enoyl-CoA hydratase (BP3277), Bordetella pertussis

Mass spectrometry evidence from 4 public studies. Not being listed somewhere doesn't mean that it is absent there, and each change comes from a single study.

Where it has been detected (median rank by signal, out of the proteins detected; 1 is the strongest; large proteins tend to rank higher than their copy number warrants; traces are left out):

- cultured cells: rank 430 of 1500 (4 studies, 400 to 560)

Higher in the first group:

- hfq deletion vs wild type, both in iron-depleted medium — Bordetella pertussis Tohama I cultured in Steiner-Scholte medium — 1.9x (n=4)
- 50 mM MgSO4 modulating conditions vs non-modulating conditions, in wild type — Bordetella pertussis Tohama I cells grown in Stainer-Scholte medium — 1.6x (n=5)